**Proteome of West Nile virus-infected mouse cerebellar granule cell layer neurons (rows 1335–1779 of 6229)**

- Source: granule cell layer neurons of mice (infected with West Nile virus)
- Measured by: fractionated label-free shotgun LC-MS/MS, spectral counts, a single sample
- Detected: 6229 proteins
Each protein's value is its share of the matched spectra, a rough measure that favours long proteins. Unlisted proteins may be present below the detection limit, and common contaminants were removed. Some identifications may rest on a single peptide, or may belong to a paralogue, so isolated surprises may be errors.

| gene | protein name | amount (%) |
| --- | --- | --- |
| Xab2 | Pre-mRNA-splicing factor SYF1 | 0.017 |
| Picalm | Phosphatidylinositol-binding clathrin assembly protein | 0.017 |
| Eif3g | Eukaryotic translation initiation factor 3 subunit G | 0.017 |
| Samm50 | Sorting and assembly machinery component 50 homolog | 0.017 |
| Smarcb1 | SWI/SNF-related matrix-associated actin-dependent regulator of chromatin subfamily B member 1 | 0.017 |
| Atp8a1 | Phospholipid-transporting ATPase IA | 0.017 |
| Anp32e | Acidic leucine-rich nuclear phosphoprotein 32 family member E | 0.017 |
| Pcyox1 | Prenylcysteine oxidase 1 | 0.017 |
| Pde4dip | Myomegalin | 0.017 |
| Tmsb4x | Thymosin beta-4 | 0.017 |
| Gpm6b | Neuronal membrane glycoprotein M6-b | 0.017 |
| Prpf3 | U4/U6 small nuclear ribonucleoprotein Prp3 | 0.017 |
| Dbi | Acyl-CoA-binding protein | 0.017 |
| Psme2 | Proteasome activator complex subunit 2 | 0.017 |
| Exoc1 | Exocyst complex component 1 | 0.017 |
| Srp54 | Signal recognition particle subunit SRP54 | 0.017 |
| Camsap3 | Calmodulin-regulated spectrin-associated protein 3 | 0.017 |
| Ahcyl1/Ahcyl2 | S-adenosylhomocysteine hydrolase-like protein 1 | 0.017 |
| Unc5c | Netrin receptor UNC5C | 0.017 |
| Rbm22 | Pre-mRNA-splicing factor RBM22 | 0.017 |
| Ap1g1 | AP-1 complex subunit gamma-1 | 0.017 |
| Clpx | ATP-dependent clpX-like chaperone, mitochondrial | 0.017 |
| Fip1l1 | Pre-mRNA 3'-end-processing factor FIP1 | 0.016 |
| Actr10 | Actin-related protein 10 | 0.016 |
| Arfgef1 | Brefeldin A-inhibited guanine nucleotide-exchange protein 1 | 0.016 |
| Eif6 | Eukaryotic translation initiation factor 6 | 0.016 |
| Wdr37 | WD repeat-containing protein 37 | 0.016 |
| Tgm2 | Protein-glutamine gamma-glutamyltransferase 2 | 0.016 |
| Ppp4r1 | Serine/threonine-protein phosphatase 4 regulatory subunit 1 | 0.016 |
| Cops8 | COP9 signalosome complex subunit 8 | 0.016 |
| Rad23b | UV excision repair protein RAD23 homolog B | 0.016 |
| Rpl30 | Large ribosomal subunit protein eL30 | 0.016 |
| Nploc4 | Nuclear protein localization protein 4 homolog | 0.016 |
| Lbr | Delta(14)-sterol reductase LBR | 0.016 |
| Ube2l3 | Ubiquitin-conjugating enzyme E2 L3 | 0.016 |
| Prpsap2 | Phosphoribosyl pyrophosphate synthase-associated protein 2 | 0.016 |
| Hibadh | 3-hydroxyisobutyrate dehydrogenase, mitochondrial | 0.016 |
| Rpl19 | Large ribosomal subunit protein eL19 | 0.016 |
| Psme3 | Proteasome activator complex subunit 3 | 0.016 |
| Suclg2 | Succinate--CoA ligase [GDP-forming] subunit beta, mitochondrial | 0.016 |
| Arf5 | ADP-ribosylation factor 5 | 0.016 |
| Tjp1 | Tight junction protein 1 | 0.016 |
| Myl12b | Myosin regulatory light chain 12B | 0.016 |
| Rpl10a | Large ribosomal subunit protein uL1 | 0.016 |
| Ube2v2 | Ubiquitin-conjugating enzyme E2 variant 2 | 0.016 |
| Vps51 | Vacuolar protein sorting-associated protein 51 homolog | 0.016 |
| Dkc1 | H/ACA ribonucleoprotein complex subunit DKC1 | 0.016 |
| Bax | Apoptosis regulator BAX | 0.016 |
| Rbm26 | RNA-binding protein 26 | 0.016 |
| Cyb5b | Cytochrome b5 type B | 0.016 |
| Gria2 | Glutamate receptor 2 | 0.016 |
| Strn | Striatin | 0.016 |
| Kdm4a | Lysine-specific demethylase 4A | 0.016 |
| Ybx3 | Y-box-binding protein 3 | 0.016 |
| Rock2 | Rho-associated protein kinase 2 | 0.016 |
| Crk | Adapter molecule crk | 0.016 |
| Ewsr1 | RNA-binding protein EWS | 0.016 |
| Acsl3 | Fatty acid CoA ligase Acsl3 | 0.016 |
| Uchl3/Uchl4 | Ubiquitin carboxyl-terminal hydrolase isozyme L3 | 0.016 |
| Vcpip1 | Deubiquitinating protein VCPIP1 | 0.016 |
| Rpa3 | Replication protein A 14 kDa subunit | 0.016 |
| Btbd8 | BTB/POZ domain-containing protein 8 | 0.016 |
| Cttnbp2nl | CTTNBP2 N-terminal-like protein | 0.016 |
| Ube2n | Ubiquitin-conjugating enzyme E2 N | 0.016 |
| Gfm1 | Elongation factor G, mitochondrial | 0.016 |
| Dnajc3 | DnaJ homolog subfamily C member 3 | 0.016 |
| Ndrg2 | Protein NDRG2 | 0.016 |
| Dpf3 | Zinc finger protein DPF3 | 0.016 |
| Cacna2d2 | Voltage-dependent calcium channel subunit alpha-2/delta-2 | 0.016 |
| Cyrib | CYFIP-related Rac1 interactor B | 0.016 |
| Nefm | Neurofilament medium polypeptide | 0.016 |
| Dus3l | tRNA-dihydrouridine(47) synthase [NAD(P)(+)]-like | 0.016 |
| Lemd3 | Inner nuclear membrane protein Man1 | 0.016 |
| Cpsf7 | Cleavage and polyadenylation specificity factor subunit 7 | 0.016 |
| Phf6 | PHD finger protein 6 | 0.016 |
| Flot1 | Flotillin-1 | 0.016 |
| Lancl2 | LanC-like protein 2 | 0.016 |
| Hdac6 | Protein deacetylase HDAC6 | 0.016 |
| Lsm4 | U6 snRNA-associated Sm-like protein LSm4 | 0.016 |
| Ndufa5 | NADH dehydrogenase [ubiquinone] 1 alpha subcomplex subunit 5 | 0.016 |
| Pabpn1 | Polyadenylate-binding protein 2 | 0.016 |
| Acsf2 | Medium-chain acyl-CoA ligase ACSF2, mitochondrial | 0.016 |
| Lsm7 | U6 snRNA-associated Sm-like protein LSm7 | 0.016 |
| Rps26 | Small ribosomal subunit protein eS26 | 0.016 |
| Adnp | Activity-dependent neuroprotector homeobox protein | 0.016 |
| Rpl21 | Large ribosomal subunit protein eL21 | 0.016 |
| Anp32b | Acidic leucine-rich nuclear phosphoprotein 32 family member B | 0.016 |
| Dnajc6 | Auxilin | 0.016 |
| Tbc1d4 | TBC1 domain family member 4 | 0.016 |
| Psmd9 | 26S proteasome non-ATPase regulatory subunit 9 | 0.016 |
| Hmox2 | Heme oxygenase 2 | 0.016 |
| Mtpn | Myotrophin | 0.016 |
| Lrrc40 | Leucine-rich repeat-containing protein 40 | 0.016 |
| Elac2 | Zinc phosphodiesterase ELAC protein 2 | 0.016 |
| Hprt1 | Hypoxanthine-guanine phosphoribosyltransferase | 0.016 |
| Pafah1b3 | Platelet-activating factor acetylhydrolase IB subunit alpha1 | 0.016 |
| Kdm5b | Lysine-specific demethylase 5B | 0.016 |
| Eps8 | Epidermal growth factor receptor kinase substrate 8 | 0.016 |
| Nherf1 | Na(+)/H(+) exchange regulatory cofactor NHE-RF1 | 0.016 |
| Zc3h4 | Zinc finger CCCH domain-containing protein 4 | 0.016 |
| Irf2bp1 | Interferon regulatory factor 2-binding protein 1 | 0.016 |
| Nmt1 | Glycylpeptide N-tetradecanoyltransferase 1 | 0.016 |
| Rtf1 | RNA polymerase-associated protein RTF1 homolog | 0.016 |
| Fbl | rRNA 2'-O-methyltransferase fibrillarin | 0.016 |
| Mark3 | MAP/microtubule affinity-regulating kinase 3 | 0.016 |
| Camk4 | Calcium/calmodulin-dependent protein kinase type IV | 0.016 |
| Sgta | Small glutamine-rich tetratricopeptide repeat-containing protein alpha | 0.016 |
| Rps6ka3 | Ribosomal protein S6 kinase alpha-3 | 0.016 |
| Stx7 | Syntaxin-7 | 0.016 |
| Nudt3 | Diphosphoinositol polyphosphate phosphohydrolase 1 | 0.016 |
| Exosc10 | Exosome complex component 10 | 0.015 |
| Pqbp1 | Polyglutamine-binding protein 1 | 0.015 |
| Cops6 | COP9 signalosome complex subunit 6 | 0.015 |
| Hsd17b12 | Very-long-chain 3-oxoacyl-CoA reductase | 0.015 |
| Cdkn1b | Cyclin-dependent kinase inhibitor 1B | 0.015 |
| Rpl10 | Large ribosomal subunit protein uL16 | 0.015 |
| Top3b | DNA topoisomerase 3-beta-1 | 0.015 |
| Mvb12b | Multivesicular body subunit 12B | 0.015 |
| Specc1l | Cytospin-A | 0.015 |
| Trnt1 | CCA tRNA nucleotidyltransferase 1, mitochondrial | 0.015 |
| Rab18 | Ras-related protein Rab-18 | 0.015 |
| Cdc16 | Cell division cycle protein 16 homolog | 0.015 |
| Fsd1l | FSD1-like protein | 0.015 |
| Smarcc1 | SWI/SNF complex subunit SMARCC1 | 0.015 |
| Rprd1b | Regulation of nuclear pre-mRNA domain-containing protein 1B | 0.015 |
| Fkbp15 | FK506-binding protein 15 | 0.015 |
| Dhrs1 | Dehydrogenase/reductase SDR family member 1 | 0.015 |
| Acbd3 | Golgi resident protein GCP60 | 0.015 |
| Sf3a2 | Splicing factor 3A subunit 2 | 0.015 |
| Eef1a2 | Elongation factor 1-alpha 2 | 0.015 |
| Abhd12 | Lysophosphatidylserine lipase ABHD12 | 0.015 |
| Arpc4 | Actin-related protein 2/3 complex subunit 4 | 0.015 |
| Mmut | Methylmalonyl-CoA mutase, mitochondrial | 0.015 |
| Bpnt2 | Golgi-resident adenosine 3',5'-bisphosphate 3'-phosphatase | 0.015 |
| Srpk2 | SRSF protein kinase 2 | 0.015 |
| Luc7l | Putative RNA-binding protein Luc7-like 1 | 0.015 |
| Xpo7 | Exportin-7 | 0.015 |
| Sec23ip | SEC23-interacting protein | 0.015 |
| Bag5 | BAG family molecular chaperone regulator 5 | 0.015 |
| Gmfb | Glia maturation factor beta | 0.015 |
| Pum1 | Pumilio homolog 1 | 0.015 |
| Src | Proto-oncogene tyrosine-protein kinase Src | 0.015 |
| Pdap1 | 28 kDa heat- and acid-stable phosphoprotein | 0.015 |
| Srrm1 | Serine/arginine repetitive matrix protein 1 | 0.015 |
| Nfix | Nuclear factor 1 X-type | 0.015 |
| Tbcb | Tubulin-folding cofactor B | 0.015 |
| Tmed9 | Transmembrane emp24 domain-containing protein 9 | 0.015 |
| Kpna6 | Importin subunit alpha-7 | 0.015 |
| Trim46 | Tripartite motif-containing protein 46 | 0.015 |
| Sh3bgrl3 | SH3 domain-binding glutamic acid-rich-like protein 3 | 0.015 |
| Wdr77 | Methylosome protein WDR77 | 0.015 |
| Mat2a | S-adenosylmethionine synthase isoform type-2 | 0.015 |
| Dcakd | Dephospho-CoA kinase domain-containing protein | 0.015 |
| Epb41l2 | Band 4.1-like protein 2 | 0.015 |
| Rpl35 | Large ribosomal subunit protein uL29 | 0.015 |
| Camsap2 | Calmodulin-regulated spectrin-associated protein 2 | 0.015 |
| Glul | Glutamine synthetase | 0.015 |
| Sacm1l | Phosphatidylinositol-3-phosphatase SAC1 | 0.015 |
| Usp15 | Ubiquitin carboxyl-terminal hydrolase 15 | 0.015 |
| Wdr5 | WD repeat-containing protein 5 | 0.015 |
| Nudt10/Nudt11/Nudt3 | Diphosphoinositol polyphosphate phosphohydrolase 3-alpha | 0.015 |
| Qrich1 | Transcriptional regulator QRICH1 | 0.015 |
| Mpst | 3-mercaptopyruvate sulfurtransferase | 0.015 |
| Grpel1 | GrpE protein homolog 1, mitochondrial | 0.015 |
| Appl2 | DCC-interacting protein 13-beta | 0.015 |
| Sptb | Spectrin beta chain, erythrocytic | 0.015 |
| Golga4 | Golgin subfamily A member 4 | 0.015 |
| Cox6b1 | Cytochrome c oxidase subunit 6B1 | 0.015 |
| Smarce1 | SWI/SNF-related matrix-associated actin-dependent regulator of chromatin subfamily E member 1 | 0.015 |
| Ifit1 | Antiviral innate immune response effector IFIT1 | 0.015 |
| Snx1 | Sorting nexin-1 | 0.015 |
| Tdrkh | Tudor and KH domain-containing protein | 0.015 |
| Myt1 | Myelin transcription factor 1 | 0.015 |
| Nedd8 | Ubiquitin-like protein NEDD8 | 0.014 |
| Decr1 | 2,4-dienoyl-CoA reductase [(3E)-enoyl-CoA-producing], mitochondrial | 0.014 |
| Abcd3 | ATP-binding cassette sub-family D member 3 | 0.014 |
| Cox6c | Cytochrome c oxidase subunit 6C | 0.014 |
| Msi1 | RNA-binding protein Musashi homolog 1 | 0.014 |
| Vwa5a | von Willebrand factor A domain-containing protein 5A | 0.014 |
| Brd3 | Bromodomain-containing protein 3 | 0.014 |
| Rtn3 | Reticulon-3 | 0.014 |
| Elp3 | Elongator complex protein 3 | 0.014 |
| Psap | Prosaposin | 0.014 |
| Dbt | Lipoamide acyltransferase component of branched-chain alpha-keto acid dehydrogenase complex, mitochondrial | 0.014 |
| Sin3b | Paired amphipathic helix protein Sin3b | 0.014 |
| Cyfip1/Cyfip2 | Cytoplasmic FMR1-interacting protein 1 | 0.014 |
| Bcas2 | Pre-mRNA-splicing factor SPF27 | 0.014 |
| Rpl38 | Large ribosomal subunit protein eL38 | 0.014 |
| Nup160 | Nuclear pore complex protein Nup160 | 0.014 |
| Twf1 | Twinfilin-1 | 0.014 |
| Cstf1 | Cleavage stimulation factor subunit 1 | 0.014 |
| Cp | Ceruloplasmin | 0.014 |
| Cand2 | Cullin-associated NEDD8-dissociated protein 2 | 0.014 |
| Ehbp1 | EH domain-binding protein 1 | 0.014 |
| Sympk | Symplekin | 0.014 |
| Ncam2 | Neural cell adhesion molecule 2 | 0.014 |
| Paf1 | RNA polymerase II-associated factor 1 homolog | 0.014 |
| Atp6v0d1 | V-type proton ATPase subunit d 1 | 0.014 |
| Spin1 | Spindlin-1 | 0.014 |
| Ints3 | Integrator complex subunit 3 | 0.014 |
| Ncor1 | Nuclear receptor corepressor 1 | 0.014 |
| Arl8a | ADP-ribosylation factor-like protein 8A | 0.014 |
| Pdxdc1 | Pyridoxal-dependent decarboxylase domain-containing protein 1 | 0.014 |
| Ykt6 | Synaptobrevin homolog YKT6 | 0.014 |
| Astn1 | Astrotactin-1 | 0.014 |
| Hsdl2 | Hydroxysteroid dehydrogenase-like protein 2 | 0.014 |
| Eloc | Elongin-C | 0.014 |
| Guk1 | Guanylate kinase | 0.014 |
| Atp1b2 | Sodium/potassium-transporting ATPase subunit beta-2 | 0.014 |
| Aprt | Adenine phosphoribosyltransferase | 0.014 |
| Cmas | N-acylneuraminate cytidylyltransferase | 0.014 |
| Pmpcb | Mitochondrial-processing peptidase subunit beta | 0.014 |
| Me2 | NAD-dependent malic enzyme, mitochondrial | 0.014 |
| Taok1 | Serine/threonine-protein kinase TAO1 | 0.014 |
| Morc2a | ATPase MORC2A | 0.014 |
| Pck2 | Phosphoenolpyruvate carboxykinase [GTP], mitochondrial | 0.014 |
| Dis3l2 | DIS3-like exonuclease 2 | 0.014 |
| Ppm1b | Protein phosphatase 1B | 0.014 |
| Uchl5 | Ubiquitin carboxyl-terminal hydrolase isozyme L5 | 0.014 |
| Rhob | Rho-related GTP-binding protein RhoB | 0.014 |
| Ak3 | GTP:AMP phosphotransferase AK3, mitochondrial | 0.014 |
| Wbp11 | WW domain-binding protein 11 | 0.014 |
| Arf4 | ADP-ribosylation factor 4 | 0.014 |
| Eci2 | Enoyl-CoA delta isomerase 2 | 0.014 |
| Bsg | Basigin | 0.014 |
| Vps52 | Vacuolar protein sorting-associated protein 52 homolog | 0.014 |
| Phyhipl | Phytanoyl-CoA hydroxylase-interacting protein-like | 0.014 |
| Bzw2 | eIF5-mimic protein 1 | 0.014 |
| Flot2 | Flotillin-2 | 0.014 |
| Stxbp5 | Syntaxin-binding protein 5 | 0.014 |
| Usp48 | Ubiquitin carboxyl-terminal hydrolase 48 | 0.014 |
| Syngap1 | Ras/Rap GTPase-activating protein SynGAP | 0.014 |
| Rpl28 | Large ribosomal subunit protein eL28 | 0.014 |
| Iqsec1/Iqsec2 | IQ motif and SEC7 domain-containing protein 1 | 0.014 |
| Nmral1 | NmrA-like family domain-containing protein 1 | 0.014 |
| Pdxk | Pyridoxal kinase | 0.014 |
| Osbpl6 | Oxysterol-binding protein-related protein 6 | 0.014 |
| Acp1 | Low molecular weight phosphotyrosine protein phosphatase | 0.014 |
| Srm | Spermidine synthase | 0.014 |
| Kif3b | Kinesin-like protein KIF3B | 0.014 |
| Eps15 | Epidermal growth factor receptor substrate 15 | 0.014 |
| Cdk11b | Cyclin-dependent kinase 11B | 0.014 |
| Cxadr | Coxsackievirus and adenovirus receptor homolog | 0.014 |
| Akap8 | A-kinase anchor protein 8 | 0.014 |
| Ddi2 | Protein DDI1 homolog 2 | 0.014 |
| Exoc2 | Exocyst complex component 2 | 0.014 |
| Lonp2 | Lon protease homolog 2, peroxisomal | 0.014 |
| Rbsn | Rabenosyn-5 | 0.014 |
| Osgep | tRNA N6-adenosine threonylcarbamoyltransferase | 0.014 |
| Nt5c | 5'(3')-deoxyribonucleotidase, cytosolic type | 0.014 |
| Sbno1/Sbno2 | Protein strawberry notch homolog 1 | 0.014 |
| Fam120c | Constitutive coactivator of PPAR-gamma-like protein 2 | 0.014 |
| Faf2 | FAS-associated factor 2 | 0.014 |
| Stom | Stomatin | 0.014 |
| Plrg1 | Pleiotropic regulator 1 | 0.014 |
| Pax6 | Paired box protein Pax-6 | 0.014 |
| Cops5 | COP9 signalosome complex subunit 5 | 0.014 |
| Sirt2 | NAD-dependent protein deacetylase sirtuin-2 | 0.014 |
| Pdhx | Pyruvate dehydrogenase protein X component, mitochondrial | 0.014 |
| Stub1 | E3 ubiquitin-protein ligase CHIP | 0.014 |
| Rps15a | Small ribosomal subunit protein uS8 | 0.014 |
| Vps11 | Vacuolar protein sorting-associated protein 11 homolog | 0.014 |
| Rae1 | mRNA export factor | 0.014 |
| Astn2 | Astrotactin-2 | 0.014 |
| Cux1 | Protein CASP | 0.014 |
| Fnbp1l | Formin-binding protein 1-like | 0.014 |
| Znfx1 | NFX1-type zinc finger-containing protein 1 | 0.014 |
| Tcof1 | Treacle protein | 0.014 |
| Cryz | Quinone oxidoreductase | 0.014 |
| Fyn | Tyrosine-protein kinase Fyn | 0.014 |
| Lypla2 | Acyl-protein thioesterase 2 | 0.014 |
| Coro2b | Coronin-2B | 0.014 |
| Nrxn1 | Neurexin-1 | 0.014 |
| Agap1 | Arf-GAP with GTPase, ANK repeat and PH domain-containing protein 1 | 0.014 |
| Ehmt1 | Histone-lysine N-methyltransferase EHMT1 | 0.014 |
| Ric8a | Chaperone Ric-8A | 0.014 |
| Mccc1 | Methylcrotonoyl-CoA carboxylase subunit alpha, mitochondrial | 0.014 |
| Sec23b | Protein transport protein Sec23B | 0.014 |
| Fxr2 | RNA-binding protein FXR2 | 0.014 |
| Exoc8 | Exocyst complex component 8 | 0.014 |
| Stag2 | Cohesin subunit SA-2 | 0.014 |
| Pcyt1a | Choline-phosphate cytidylyltransferase A | 0.014 |
| Cryzl1 | Quinone oxidoreductase-like protein 1 | 0.014 |
| Pgm2l1 | Glucose 1,6-bisphosphate synthase | 0.014 |
| Nisch | Nischarin | 0.014 |
| Asap2 | Arf-GAP with SH3 domain, ANK repeat and PH domain-containing protein 2 | 0.014 |
| Ppp6r3 | Serine/threonine-protein phosphatase 6 regulatory subunit 3 | 0.014 |
| Cstf3 | Cleavage stimulation factor subunit 3 | 0.014 |
| Tnks1bp1 | 182 kDa tankyrase-1-binding protein | 0.014 |
| Rab11b | Ras-related protein Rab-11B | 0.014 |
| Eci1 | Enoyl-CoA delta isomerase 1, mitochondrial | 0.014 |
| Tra2a | Transformer-2 protein homolog alpha | 0.014 |
| Zmym3 | Zinc finger MYM-type protein 3 | 0.014 |
| Cadm4 | Cell adhesion molecule 4 | 0.014 |
| Gng2 | Guanine nucleotide-binding protein G(I)/G(S)/G(O) subunit gamma-2 | 0.014 |
| Sorbs1 | Sorbin and SH3 domain-containing protein 1 | 0.014 |
| Wtap | Pre-mRNA-splicing regulator WTAP | 0.014 |
| Etfdh | Electron transfer flavoprotein-ubiquinone oxidoreductase, mitochondrial | 0.014 |
| Vsnl1 | Visinin-like protein 1 | 0.014 |
| Ndufs6 | NADH dehydrogenase [ubiquinone] iron-sulfur protein 6, mitochondrial | 0.013 |
| Timm50 | Mitochondrial import inner membrane translocase subunit TIM50 | 0.013 |
| Ppa2 | Inorganic pyrophosphatase 2, mitochondrial | 0.013 |
| MFAP1_MOUSE | Microfibrillar-associated protein 1 | 0.013 |
| Trim67 | Tripartite motif-containing protein 67 | 0.013 |
| Gpt2 | Alanine aminotransferase 2 | 0.013 |
| Ndufa7 | NADH dehydrogenase [ubiquinone] 1 alpha subcomplex subunit 7 | 0.013 |
| Ndufb9 | NADH dehydrogenase [ubiquinone] 1 beta subcomplex subunit 9 | 0.013 |
| Ech1 | Delta(3,5)-Delta(2,4)-dienoyl-CoA isomerase, mitochondrial | 0.013 |
| Caskin1 | Caskin-1 | 0.013 |
| Timm44 | Mitochondrial import inner membrane translocase subunit TIM44 | 0.013 |
| Bckdha | 2-oxoisovalerate dehydrogenase subunit alpha, mitochondrial | 0.013 |
| Ubqln2 | Ubiquilin-2 | 0.013 |
| Ppp4r2 | Serine/threonine-protein phosphatase 4 regulatory subunit 2 | 0.013 |
| Sri | Sorcin | 0.013 |
| Ctps1 | CTP synthase 1 | 0.013 |
| Mecr | Enoyl-[acyl-carrier-protein] reductase, mitochondrial | 0.013 |
| Rbm12 | RNA-binding protein 12 | 0.013 |
| Ncapd2 | Condensin complex subunit 1 | 0.013 |
| Faf1 | FAS-associated factor 1 | 0.013 |
| Kmt2a | Histone-lysine N-methyltransferase 2A | 0.013 |
| Nt5dc3 | 5'-nucleotidase domain-containing protein 3 | 0.013 |
| Armc10 | Armadillo repeat-containing protein 10 | 0.013 |
| Ndufa13 | NADH dehydrogenase [ubiquinone] 1 alpha subcomplex subunit 13 | 0.013 |
| Usp10 | Ubiquitin carboxyl-terminal hydrolase 10 | 0.013 |
| Rcn1 | Reticulocalbin-1 | 0.013 |
| Ddx50 | ATP-dependent RNA helicase DDX50 | 0.013 |
| Adar | Double-stranded RNA-specific adenosine deaminase | 0.013 |
| Ppp2r5e | Serine/threonine-protein phosphatase 2A 56 kDa regulatory subunit epsilon isoform | 0.013 |
| Flii | Protein flightless-1 homolog | 0.013 |
| Stxbp5l | Syntaxin-binding protein 5-like | 0.013 |
| Impa1 | Inositol monophosphatase 1 | 0.013 |
| Capns1 | Calpain small subunit 1 | 0.013 |
| Eif2a | Eukaryotic translation initiation factor 2A | 0.013 |
| Abcb7 | Iron-sulfur clusters transporter ABCB7, mitochondrial | 0.013 |
| Heatr5b | HEAT repeat-containing protein 5B | 0.013 |
| Cpsf3 | Cleavage and polyadenylation specificity factor subunit 3 | 0.013 |
| Spast | Spastin | 0.013 |
| Fnta | Protein farnesyltransferase/geranylgeranyltransferase type-1 subunit alpha | 0.013 |
| Rph3a | Rabphilin-3A | 0.013 |
| Cops3 | COP9 signalosome complex subunit 3 | 0.013 |
| Snu13 | NHP2-like protein 1 | 0.013 |
| Pelo | Protein pelota homolog | 0.013 |
| Gak | Cyclin-G-associated kinase | 0.013 |
| Mtap | S-methyl-5'-thioadenosine phosphorylase | 0.013 |
| Tjp2 | Tight junction protein 2 | 0.013 |
| Thumpd1 | THUMP domain-containing protein 1 | 0.013 |
| Trim33 | E3 ubiquitin-protein ligase TRIM33 | 0.013 |
| Snx27 | Sorting nexin-27 | 0.013 |
| Blvrb | Flavin reductase (NADPH) | 0.013 |
| Rps25 | Small ribosomal subunit protein eS25 | 0.013 |
| Cdc42bpa | Serine/threonine-protein kinase MRCK alpha | 0.013 |
| Atp6v1g1 | V-type proton ATPase subunit G 1 | 0.013 |
| Prkaca | cAMP-dependent protein kinase catalytic subunit alpha | 0.013 |
| Ptpa | Serine/threonine-protein phosphatase 2A activator | 0.013 |
| Zc2hc1a | Zinc finger C2HC domain-containing protein 1A | 0.013 |
| Mbd3 | Methyl-CpG-binding domain protein 3 | 0.013 |
| Top2a | DNA topoisomerase 2-alpha | 0.013 |
| Kif1b | Kinesin-like protein KIF1B | 0.013 |
| Wdr11 | WD repeat-containing protein 11 | 0.013 |
| Mfge8 | Lactadherin | 0.013 |
| Cyp51a1 | Lanosterol 14-alpha demethylase | 0.013 |
| Abcf2 | ATP-binding cassette sub-family F member 2 | 0.013 |
| Clpp | ATP-dependent Clp protease proteolytic subunit, mitochondrial | 0.013 |
| Dock3 | Dedicator of cytokinesis protein 3 | 0.013 |
| Atxn2 | Ataxin-2 | 0.013 |
| Ptk7 | Inactive tyrosine-protein kinase 7 | 0.013 |
| Snx12 | Sorting nexin-12 | 0.013 |
| Drg2 | Developmentally-regulated GTP-binding protein 2 | 0.013 |
| Vps45 | Vacuolar protein sorting-associated protein 45 | 0.013 |
| Mpi | Mannose-6-phosphate isomerase | 0.013 |
| Celf4 | CUGBP Elav-like family member 4 | 0.013 |
| Phf2 | Lysine-specific demethylase PHF2 | 0.013 |
| Eif1ax | Eukaryotic translation initiation factor 1A, X-chromosomal | 0.013 |
| Hibch | 3-hydroxyisobutyryl-CoA hydrolase, mitochondrial | 0.013 |
| Nfs1 | Cysteine desulfurase | 0.013 |
| Ankrd44 | Serine/threonine-protein phosphatase 6 regulatory ankyrin repeat subunit B | 0.013 |
| Rundc3a | RUN domain-containing protein 3A | 0.013 |
| Tom1 | Target of Myb1 membrane trafficking protein | 0.013 |
| Cyria | CYFIP-related Rac1 interactor A | 0.013 |
| Cpd | Carboxypeptidase D | 0.013 |
| Map1s | Microtubule-associated protein 1S | 0.013 |
| Sod2 | Superoxide dismutase [Mn], mitochondrial | 0.013 |
| Atad1 | Outer mitochondrial transmembrane helix translocase | 0.013 |
| Iws1 | Protein IWS1 homolog | 0.013 |
| Xrn1 | 5'-3' exoribonuclease 1 | 0.013 |
| Gab1 | GRB2-associated-binding protein 1 | 0.013 |
| Vps53 | Vacuolar protein sorting-associated protein 53 homolog | 0.013 |
| Ppig | Peptidyl-prolyl cis-trans isomerase G | 0.013 |
| Aarsd1 | Alanyl-tRNA editing protein Aarsd1 | 0.013 |
| Atp5mf | ATP synthase F(0) complex subunit f, mitochondrial | 0.013 |
| Usp19 | Ubiquitin carboxyl-terminal hydrolase 19 | 0.013 |
| Tst | Thiosulfate sulfurtransferase | 0.013 |
| Egfr | Epidermal growth factor receptor | 0.013 |
| Ubfd1 | Ubiquitin domain-containing protein UBFD1 | 0.013 |
| Ahctf1 | Protein ELYS | 0.013 |
| Ndufs7 | NADH dehydrogenase [ubiquinone] iron-sulfur protein 7, mitochondrial | 0.013 |
| Nipsnap1 | Protein NipSnap homolog 1 | 0.012 |
| Iah1 | Isoamyl acetate-hydrolyzing esterase 1 homolog | 0.012 |
| Gtf3c4 | General transcription factor 3C polypeptide 4 | 0.012 |
| Armc6 | Armadillo repeat-containing protein 6 | 0.012 |
| Terf2ip | Telomeric repeat-binding factor 2-interacting protein 1 | 0.012 |
| Nucb2 | Nucleobindin-2 | 0.012 |
| Hdgfl3 | Hepatoma-derived growth factor-related protein 3 | 0.012 |
| Tmem43 | Transmembrane protein 43 | 0.012 |
| Exoc4 | Exocyst complex component 4 | 0.012 |
| Naxe | NAD(P)H-hydrate epimerase | 0.012 |
| Unc13a | Protein unc-13 homolog A | 0.012 |
| Phpt1 | 14 kDa phosphohistidine phosphatase | 0.012 |
| Cwc27 | Spliceosome-associated protein CWC27 homolog | 0.012 |
| Magohb/Magoh | Protein mago nashi homolog 2 | 0.012 |
| Diras2 | GTP-binding protein Di-Ras2 | 0.012 |
| Ctdp1 | RNA polymerase II subunit A C-terminal domain phosphatase | 0.012 |
| Kazn | Kazrin | 0.012 |
| Vps16 | Vacuolar protein sorting-associated protein 16 homolog | 0.012 |
| Nat10 | RNA cytidine acetyltransferase | 0.012 |
| Rapgef2 | Rap guanine nucleotide exchange factor 2 | 0.012 |
| Arvcf | Splicing regulator ARVCF | 0.012 |
| Slc12a5 | Solute carrier family 12 member 5 | 0.012 |
| Vrk1 | Serine/threonine-protein kinase VRK1 | 0.012 |
| Med1 | Mediator of RNA polymerase II transcription subunit 1 | 0.012 |
| Impdh1 | Inosine-5'-monophosphate dehydrogenase 1 | 0.012 |
| Eif2b4 | Translation initiation factor eIF2B subunit delta | 0.012 |
| Mapk3 | Mitogen-activated protein kinase 3 | 0.012 |
| Pde12 | 2',5'-phosphodiesterase 12 | 0.012 |
| Tcf4 | Transcription factor 4 | 0.012 |
| Acot2 | Acyl-coenzyme A thioesterase 2, mitochondrial | 0.012 |
| Virma | Protein virilizer homolog | 0.012 |
| Tmx2 | Thioredoxin-related transmembrane protein 2 | 0.012 |
| Ndufa4 | Cytochrome c oxidase subunit NDUFA4 | 0.012 |
| Akt1 | RAC-alpha serine/threonine-protein kinase | 0.012 |
| Slc25a22 | Mitochondrial glutamate carrier 1 | 0.012 |
| Ago1 | Protein argonaute-1 | 0.012 |
| Atp2c1 | Calcium-transporting ATPase type 2C member 1 | 0.012 |
| Unk | RING finger protein unkempt homolog | 0.012 |
| Sh3glb2 | Endophilin-B2 | 0.012 |
| Chtop | Chromatin target of PRMT1 protein | 0.012 |
| Rhot1 | Mitochondrial Rho GTPase 1 | 0.012 |
| Mpp3 | MAGUK p55 subfamily member 3 | 0.012 |
| Nsd1 | Histone-lysine N-methyltransferase, H3 lysine-36 specific | 0.012 |
| Asph | Aspartyl/asparaginyl beta-hydroxylase | 0.012 |
| Mtus2 | Microtubule-associated tumor suppressor candidate 2 homolog | 0.012 |
| Txndc17 | Thioredoxin domain-containing protein 17 | 0.012 |
| Kat7 | Histone acetyltransferase KAT7 | 0.012 |
| Stam | Signal transducing adapter molecule 1 | 0.012 |
| Nit2 | Omega-amidase NIT2 | 0.012 |